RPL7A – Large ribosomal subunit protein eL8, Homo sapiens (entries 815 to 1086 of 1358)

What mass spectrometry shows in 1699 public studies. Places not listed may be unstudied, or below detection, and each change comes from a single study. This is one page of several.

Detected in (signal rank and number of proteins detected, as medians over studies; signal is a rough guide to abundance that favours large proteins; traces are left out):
• JJN-3 cells [no. 1200 of 8400 (1 study)]
• chronic lymphocytic leukemia cells [no. 840 of 4000 (2 studies, 160 to 1500)]
• skin-derived mast cells [no. 840 of 4100 (1 study)]
• COR-L24 cells [no. 1200 of 8500 (1 study)]
• tumor interstitial fluid [no. 630 of 2200 (1 study)]
• dermis [no. 570 of 1800 (2 studies, 460 to 670)]
• dorsal subventricular zone [no. 370 of 770 (1 study)]
• adrenal medulla [no. 660 of 2400 (1 study)]
• blood neutrophils [no. 800 of 3500 (10 studies, middle half 720 to 880)]
• oocytes [no. 600 of 1900 (1 study)]
• small intestine epithelium [no. 410 of 890 (1 study)]
• trigeminal ganglion [no. 660 of 2300 (1 study)]
• occipital cortex [no. 860 of 3800 (1 study)]
• medulla oblongata [no. 760 of 2900 (1 study)]
• ocular surface [no. 560 of 1600 (1 study)]
• gastric tumor tissue immune cells [no. 570 of 1600 (1 study)]
• cerebellum [no. 860 of 3700 (4 studies, 250 to 1300)]
• parietal cortex [no. 860 of 3700 (1 study)]
• muscle-tendon tissue [no. 780 of 3000 (1 study)]
• low-grade serous ovarian cancer cells [no. 830 of 3400 (1 study)]
• kidney tubulointerstitium [no. 1200 of 6800 (1 study)]
• premotor cortex [no. 870 of 3700 (1 study)]
• prefrontal cortex [no. 1000 of 5000 (2 studies, 850 to 1200)]
• femoral artery [no. 890 of 3600 (1 study)]
• bronchoalveolar lavage fluid [no. 850 of 3300 (2 studies, 370 to 1300)]
• leukocytes [no. 440 of 880 (1 study)]
• outer annulus fibrosus [no. 580 of 1500 (1 study)]
• urine [no. 720 of 2300 (3 studies, 620 to 1600)]
• cerebellar white matter [no. 450 of 890 (1 study)]
• interventricular septum [no. 1100 of 5400 (1 study)]
• skeletal muscle fibers [no. 710 of 2200 (7 studies, 550 to 1600)]
• skeletal muscle [no. 710 of 2100 (16 studies, middle half 670 to 880)]
• white matter [no. 940 of 3600 (3 studies, 790 to 950)]
• NCI-H929 cells [no. 1400 of 8500 (1 study)]
• heart left ventricle [no. 1000 of 4300 (4 studies, 750 to 1200)]
• pleura [no. 1200 of 5500 (1 study)]
• cerebellar cortex [no. 450 of 790 (1 study)]
• spinal cord [no. 460 of 820 (1 study)]
• SCaBER cells [no. 1200 of 5400 (1 study)]
• EBC-1 cells [no. 1100 of 5000 (2 studies, 300 to 2000)]
• temporal lobe [no. 1000 of 3800 (1 study)]
• neutrophils [no. 900 of 3000 (4 studies, 200 to 1400)]
• aortic valve [no. 1000 of 3800 (1 study)]
• dermal interstitial fluid [no. 600 of 1300 (1 study)]
• outer foreskin [no. 410 of 600 (1 study)]
• CA1 region of hippocampus [no. 1200 of 5300 (1 study)]
• midbrain organoids [no. 1100 of 4400 (2 studies, 560 to 1700)]
• temporal artery [no. 1100 of 4200 (1 study)]
• sputum [no. 810 of 2200 (2 studies, 390 to 1200)]
• frontal cortex [no. 1000 of 3700 (5 studies, 450 to 2000)]
• visceral adipose tissue [no. 820 of 2300 (3 studies, 430 to 850)]
• tear fluid [no. 900 of 2700 (6 studies, 600 to 1200)]
• thrombus [no. 830 of 2300 (1 study)]
• dorsolateral prefrontal cortex [no. 930 of 2800 (1 study)]
• seminal plasma [no. 490 of 780 (1 study)]
• gastric tumor tissue [no. 690 of 1500 (1 study)]
• gingival crevicular fluid [no. 530 of 880 (1 study)]
• skull [no. 1200 of 4200 (2 studies, 520 to 1800)]
• dental pulp [no. 540 of 870 (1 study)]
• Hs68 cells [no. 650 of 1200 (1 study)]
• entorhinal cortex [no. 1300 of 4800 (1 study)]
• testis [no. 1200 of 3900 (2 studies)]
• NP/inner annulus fibrosus [no. 630 of 990 (1 study)]
• follicular fluid [no. 630 of 980 (1 study)]
• blood [no. 1200 of 3400 (1 study)]
• temporal cortex [no. 1400 of 4800 (2 studies, 1000 to 1800)]
• sural nerve [no. 620 of 920 (1 study)]
• meninges [no. 1100 of 2800 (2 studies, 950 to 1200)]
• PANC-1 and stellate cell co-culture [no. 990 of 2200 (1 study)]
• hippocampus [no. 1400 of 4200 (3 studies, 680 to 1600)]
• inner annulus fibrosus [no. 670 of 970 (1 study)]
• infrarenal aorta [no. 1100 of 2300 (1 study)]
• left ventricle myocardium [no. 1200 of 2800 (1 study)]
• gastric tumor stroma [no. 900 of 1500 (1 study)]
• VM-Cub-1 cells [no. 1100 of 2400 (1 study)]
• soleus muscle [no. 1600 of 4700 (2 studies, 540 to 2600)]
• motor cortex [no. 1300 of 3000 (1 study)]
• mitral valve [no. 1300 of 3000 (1 study)]
• blood serum [no. 850 of 1300 (1 study)]
• SW1710 cells [no. 1200 of 2500 (1 study)]
• appendix [no. 1100 of 2000 (1 study)]
• colon submucosa/wall [no. 1400 of 3000 (1 study)]
• occipital artery [no. 1700 of 4200 (1 study)]
• surgical drain fluid [no. 1200 of 1700 (1 study)]
• hepatocyte-like cells [no. 1800 of 3300 (1 study)]
• carotid artery [no. 1500 of 2200 (1 study)]

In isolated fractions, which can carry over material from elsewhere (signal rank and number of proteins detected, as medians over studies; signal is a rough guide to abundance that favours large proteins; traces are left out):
• mammary epithelial cells, ribosomes [no. 3 of 880 (1 study)]
• NCI-H358 tumoroids, extracellular matrix extract [no. 10 of 2500 (1 study)]
• HEK293F cells, sucrose cushion pellet [no. 10 of 2000 (1 study)]
• Huh7 cells, polysomes (Homo sapiens with Poliovirus) [no. 8 of 990 (1 study)]
• Huh7 cells, polysomes (Homo sapiens with Zika virus) [no. 8 of 960 (1 study)]
• Huh7 cells, polysomes [no. 9 of 990 (1 study)]
• virions (Zaire ebolavirus with Homo sapiens) [no. 18 of 3300 (1 study)]
• Huh7 cells, polysomes (Homo sapiens with Dengue virus) [no. 10 of 880 (1 study)]
• MDS-L cells, nucleus [no. 20 of 2400 (1 study)]
• rhabdomyosarcoma cells, membranes [no. 33 of 4500 (1 study)]
• BEAS-2B cells, cytoplasm [no. 33 of 3800 (1 study)]
• HEK293F cells, microsomes [no. 33 of 3500 (1 study)]
• HEK293 cells, polysome fractions 11-20 [no. 27 of 2300 (1 study)]
• MDA-MB-231 cells, nucleus [no. 42 of 4600 (1 study)]
• HEK293T cells, microsomes [no. 52 of 6400 (1 study)]
• K562 cells, extracellular vesicles [no. 28 of 1700 (2 studies, 18 to 39)]
• fibroblasts, ribosomes [no. 14 of 400 (1 study)]
• SH-SY5Y cells, plasma membrane [no. 48 of 4600 (1 study)]
• HEK293 cells, polysome fractions 9-10 [no. 39 of 2900 (1 study)]
• SK-N-AS cells, plasma membrane [no. 50 of 4400 (1 study)]
• HEK293 cells, extracellular vesicles [no. 21 of 770 (1 study)]
• HEK293 cells, Sarkosyl-soluble fraction [no. 45 of 3300 (1 study)]
• myoblasts, membranes [no. 46 of 3000 (1 study)]
• engineered vascular tissue, ECM-enriched extract (guanidine) [no. 78 of 7800 (1 study)]
• U-87 MG cells, histones [no. 16 of 320 (1 study)]
• IMR-90 cells, insoluble fraction [no. 79 of 7300 (1 study)]
• HEK293T cells, virus-like particles [no. 9 of 93 (1 study)]
• trophectoderm stem cells, nanovesicles [no. 46 of 2100 (1 study)]
• PNT2 cells, membranes [no. 56 of 3000 (1 study)]
• HEK293F cells, cytoplasm [no. 80 of 5700 (1 study)]
• SK-BR-3 cells, membranes [no. 53 of 2500 (1 study)]
• kidney organoids, cellular fraction [no. 73 of 4100 (1 study)]
• SK-N-BE(2)-C cells, plasma membrane [no. 80 of 4900 (1 study)]
• U2OS cells, microtubule-enriched residue [no. 61 of 2800 (1 study)]
• SH-SY5Y cells, extracellular neuromelanin-like granules [no. 51 of 1900 (1 study)]
• Expi293F cells, ribosomes [no. 24 of 410 (1 study)]
• SK-OV-3 cells, extracellular vesicles [no. 42 of 1200 (1 study)]
• MRC-5 cells, membranes [no. 66 of 2800 (1 study)]
• HEK293F cells, cytosol [no. 69 of 2900 (1 study)]
• BEAS-2B cells, nucleus [no. 79 of 3600 (1 study)]
• IMR-5 cells, plasma membrane [no. 89 of 4500 (1 study)]
• iPSC-derived cardiac fibroblast matrix, decellularized extracellular matrix [no. 100 of 5700 (1 study)]
• foreskin fibroblasts, cytoplasm [no. 110 of 5900 (1 study)]
• NLF cells, plasma membrane [no. 92 of 4300 (1 study)]
• U2OS cells, mitochondria-enriched membranes [no. 88 of 3900 (1 study)]
• MCF-7 cells, extracellular vesicles [no. 70 of 2100 (3 studies, 45 to 270)]
• A549 cells, early endosomes (Homo sapiens with Influenza A virus) [no. 130 of 7400 (1 study)]
• AC16 cells, extracellular vesicles [no. 70 of 2000 (1 study)]
• NCCIT cells, membranes [no. 91 of 3400 (1 study)]
• LoVo cells, extracellular vesicles [no. 70 of 2000 (1 study)]
• H1299 cells, nuclear inclusions [no. 92 of 3300 (1 study)]
• glioblastoma cells, mitochondria-associated membranes [no. 140 of 7500 (1 study)]
• fibroblasts, organelles (Homo sapiens with Murine respirovirus) [no. 130 of 6700 (1 study)]
• fibroblasts, organelles [no. 130 of 6700 (1 study)]
• kidney organoids, extracellular matrix [no. 98 of 3500 (1 study)]
• HEK293T cells, extracellular vesicles [no. 80 of 2300 (4 studies, 38 to 150)]
• BLaER1 cells, chromatin [no. 120 of 4800 (1 study)]
• PANC-1 cells, cell surface [no. 65 of 1400 (1 study)]
• substantia nigra, neuromelanin granules [no. 72 of 1800 (1 study)]
• HCT116 cells, membranes [no. 95 of 3100 (2 studies, 87 to 100)]
• RT4 cells, amyloid fraction [no. 62 of 1300 (1 study)]
• C-33 A cells, cytoplasm [no. 84 of 2300 (1 study)]
• NGP cells, plasma membrane [no. 130 of 5500 (1 study)]
• MIA PaCa-2 cells, membranes [no. 85 of 2300 (1 study)]
• fetal cortex cerebroids, soluble ECM fraction [no. 98 of 2800 (1 study)]
• HCT116 cells, nucleoli [no. 58 of 970 (1 study)]
• OE21 cells, culture medium [no. 66 of 1200 (1 study)]
• HT-29 cells, extracellular vesicles [no. 93 of 2300 (1 study)]
• MOLM-14 cells, extracellular vesicles [no. 100 of 2800 (1 study)]
• 16HBE14o- cells, microvesicles [no. 120 of 3800 (1 study)]
• Kelly cells, plasma membrane [no. 110 of 3400 (1 study)]
• RPE1 cells, chromatin [no. 140 of 4600 (1 study)]
• SW1353 cells, ribosomes [no. 38 of 360 (1 study)]
• cerebral cortex, sarkosyl-insoluble fraction [no. 87 of 1800 (1 study)]
• HEK293 cells, chromatin [no. 140 of 4500 (1 study)]
• induced pluripotent stem cells, mitochondria-enriched membranes [no. 120 of 3300 (1 study)]
• HEK293 cells, cytosol [no. 130 of 3500 (1 study)]
• HCT116 cells, extracellular vesicles [no. 96 of 1800 (1 study)]
• HT-1197 cells, amyloid fraction [no. 86 of 1500 (1 study)]
• ARH-77 cells, cell surface [no. 110 of 2500 (1 study)]
• MDA-MB-231 cells, membranes [no. 150 of 4300 (1 study)]
• HEK293 cells, exported nanoparticle-condensate complexes [no. 110 of 2500 (1 study)]
• HEK293 cells, nucleoplasm [no. 140 of 3700 (2 studies, 73 to 200)]
• KE-37 cells, centrosomes [no. 120 of 3000 (1 study)]
• COLO 205 cells, extracellular vesicles [no. 100 of 2100 (1 study)]
• KG-1a cells, SMA-resistant membranes [no. 120 of 2700 (1 study)]
• MDA-MB-231 cells, cytosol [no. 150 of 4200 (1 study)]
• HIPEC cells, extracellular vesicles (Homo sapiens with Human betaherpesvirus 5) [no. 110 of 2300 (1 study)]
• foreskin fibroblasts, nucleus [no. 160 of 4500 (1 study)]
• fibroblasts, mitochondria-enriched membranes [no. 130 of 3100 (1 study)]
• neuroblastoma tumoroids, culture medium [no. 83 of 1200 (1 study)]
• HEK293F cells, nucleus [no. 170 of 5100 (1 study)]
• iPSC-derived astrocytes, extracellular vesicles (Homo sapiens with JC polyomavirus) [no. 150 of 3600 (1 study)]
• U937 cells, culture medium [no. 120 of 2100 (1 study)]
• neuroblastoma xenograft, plasma membrane [no. 170 of 4300 (1 study)]
• L363 cells, cell surface [no. 140 of 3000 (1 study)]
• K562 cells, mitochondria soluble fraction [no. 120 of 2200 (1 study)]
• engineered vascular tissue, soluble extract [no. 240 of 8100 (1 study)]
• K562 cells, mitochondria insoluble fraction [no. 140 of 2700 (1 study)]
• ARPE-19 cells, early endosomes [no. 140 of 2600 (1 study)]
• NBL-S cells, plasma membrane [no. 190 of 4800 (1 study)]
• 16HBE14o- cells, microvesicles (Homo sapiens with Mycobacteroides abscessus) [no. 180 of 4500 (1 study)]
• RPE1 cells, DNA-protein cross-links [no. 130 of 2200 (1 study)]
• RPE-1 cells, cell-derived extracellular matrix [no. 96 of 1200 (1 study)]
• KBM-7 cells, chromatin [no. 160 of 3200 (1 study)]
• prostate cancer cells, culture medium [no. 170 of 3600 (2 studies, 89 to 250)]
• LAPC-4 cells, extracellular vesicles [no. 220 of 5600 (1 study)]
• cardiac progenitor cells, extracellular vesicles [no. 85 of 880 (1 study)]
• MOLM-13 cells, mitochondria [no. 130 of 2100 (1 study)]
• HEK293T cells, polyG inclusions [no. 66 of 520 (1 study)]
• metastatic melanoma tissue, extracellular vesicles [no. 230 of 6000 (1 study)]
• K562 cells, lysosomes [no. 180 of 3700 (1 study)]
• iPSC-derived cortical neurons, insoluble fraction [no. 170 of 3200 (1 study)]
• RL95-2 cells, extracellular vesicles [no. 110 of 1400 (1 study)]
• BV-173 cells, cell surface [no. 150 of 2500 (1 study)]
• RPMI 8226 cells, cell surface [no. 160 of 2900 (2 studies, 95 to 230)]
• K562 cells, lysosomal insoluble fraction [no. 180 of 3600 (1 study)]
• HAP1 cells, mitochondria [no. 160 of 2700 (1 study)]
• activated naive B cells, cytoplasm [no. 76 of 560 (1 study)]
• HIPEC cells, extracellular vesicles [no. 150 of 2200 (1 study)]
• 16HBE14o- cells, extracellular vesicles [no. 95 of 830 (1 study)]
• Caco-2 cells, membranes [no. 170 of 2600 (1 study)]
• brain microvascular endothelial cells, extracellular vesicles (Homo sapiens with Escherichia coli) [no. 120 of 1200 (1 study)]
• NB-EBC1 cells, plasma membrane [no. 240 of 5000 (1 study)]
• apoptotic bodies, extracellular vesicles [no. 160 of 2200 (1 study)]
• HCT116 cells, mitochondria [no. 170 of 2700 (1 study)]
• SH-SY5Y cells, cell surface [no. 160 of 2300 (1 study)]
• NCI-H358 cells in decellularized lung scaffold, extracellular matrix extract (Homo sapiens with Rattus norvegicus) [no. 190 of 3000 (1 study)]
• liver, microsomes [no. 220 of 3800 (1 study)]
• THP-1 macrophages, lipid droplets [no. 140 of 1600 (1 study)]
• lung adenocarcinoma cell lines, membranes [no. 170 of 2200 (1 study)]
• HEK293T cells, SDS-insoluble fraction [no. 59 of 280 (1 study)]
• HCT116 cells, nucleus [no. 200 of 3100 (4 studies, 120 to 350)]
• MT-2 cells, culture medium (Homo sapiens with human T-lymphotropic virus 1) [no. 100 of 830 (1 study)]
• KM12L4a cells, culture medium [no. 190 of 2700 (1 study)]
• colorectal cancer cell lines, culture medium [no. 240 of 4100 (1 study)]
• stomach, ultrafiltrate below 10 kDa [no. 150 of 1700 (1 study)]
• ovary, extracellular matrix-enriched fraction [no. 56 of 220 (1 study)]
• SEM cells, cell surface [no. 180 of 2400 (1 study)]
• A549 cells, late endosomes (Homo sapiens with Influenza A virus) [no. 320 of 7200 (1 study)]
• IGR37 cells, insoluble secretome fraction [no. 78 of 420 (1 study)]
• SUP-B15 cells, cell surface [no. 190 of 2300 (1 study)]
• A549 cells, nucleus [no. 150 of 1500 (1 study)]
• cingulate gyrus, sarkosyl-insoluble fraction [no. 130 of 1100 (1 study)]
• CD138+ myeloma plasma cells, cell surface [no. 90 of 510 (1 study)]
• Huh7 cells, cytoplasm [no. 300 of 5700 (1 study)]
• vascular smooth muscle cells, extracellular vesicles [no. 190 of 2300 (2 studies, 190 to 200)]
• myeloma plasma cells, cell surface [no. 180 of 2000 (1 study)]
• AMO-1 cells, cell surface [no. 200 of 2600 (3 studies, 100 to 360)]
• PLB-985 cells, extracellular vesicles (Homo sapiens with Aspergillus fumigatus) [no. 160 of 1500 (1 study)]
• EBV B lymphoblastoid cells, cell surface [no. 210 of 2700 (1 study)]
• HEK293T cells, FUS droplets [no. 200 of 2400 (1 study)]
• lung, insoluble fraction [no. 150 of 1400 (1 study)]
• BJ fibroblasts, protein aggregates [no. 160 of 1500 (1 study)]
• BEL-1 cells, cell surface [no. 200 of 2300 (1 study)]
• PLB-985 cells, extracellular vesicles [no. 160 of 1500 (1 study)]
• OMM2.5 cells, extracellular vesicles [no. 170 of 1600 (1 study)]
• SiHa cells, cytoplasm [no. 200 of 2200 (1 study)]
• MEG-01 cells, secretome [no. 210 of 2300 (1 study)]
• breast cancer bone metastatic cells, Dact1 condensates [no. 140 of 1100 (1 study)]
• pancreatic cancer cell lines, culture medium [no. 280 of 4100 (1 study)]
• HL-60 cells, nucleus [no. 170 of 1600 (2 studies, 150 to 200)]
• lung cancer cell lines, culture medium [no. 280 of 4100 (1 study)]
• cerebral cortex, microvessels [no. 340 of 6100 (1 study)]
• HaCaT cells, culture medium [no. 160 of 1300 (1 study)]
• HEK293T cells, mitoribosomes [no. 100 of 580 (1 study)]
• SU-DHL-5 cells, chromatin [no. 250 of 3400 (1 study)]
• TOM-1 cells, cell surface [no. 210 of 2300 (1 study)]
• ARPE-19 cells, late endosomes [no. 220 of 2400 (1 study)]
• MCF-12F cells, mitochondria [no. 200 of 2100 (1 study)]
• umbilical vein endothelial cells, mitochondria [no. 240 of 2900 (1 study)]
• HCT116 cells, cytoplasm [no. 250 of 3000 (2 studies, 100 to 390)]
• coronary artery endothelial cells, nucleus [no. 160 of 1200 (1 study)]
• A3.01 cells, extracellular vesicles [no. 130 of 770 (1 study)]
• U2OS cells, mitochondria [no. 210 of 2100 (1 study)]
• lung fibroblasts, extracellular matrix [no. 140 of 850 (1 study)]
• MIA PaCa-2 cells, cell surface [no. 170 of 1300 (1 study)]
• adipocytes, mitochondria [no. 210 of 2000 (1 study)]
• substantia nigra pars compacta, neuromelanin granules [no. 160 of 1200 (1 study)]
• HL-60 cells, SMA-resistant membranes [no. 180 of 1400 (1 study)]
• liver, low-speed pellet [no. 290 of 3600 (1 study)]
• H1299 cells, extracellular vesicles [no. 120 of 640 (1 study)]
• podocytes, integrin adhesion complexes [no. 86 of 320 (1 study)]
• HEK293 cells, mitochondria [no. 270 of 3100 (6 studies, 120 to 310)]
• endometrial tumor, extracellular vesicles [no. 150 of 900 (1 study)]
• AGS cells, extracellular vesicles [no. 190 of 1400 (1 study)]